Clostridioides difficile ispH 4-hydroxy-3-methylbut-2-enyl diphosphate reductase

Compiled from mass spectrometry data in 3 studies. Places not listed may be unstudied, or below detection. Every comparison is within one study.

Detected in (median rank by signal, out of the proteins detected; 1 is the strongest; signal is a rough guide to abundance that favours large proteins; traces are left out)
  cultured cells (Clostridioides difficile with Agathobacter rectalis) [#370 of 1700 (1 study)]
  cultured cells [#410 of 1700 (2 studies, 270 to 540)]
  spores [#620 of 1100 (1 study)]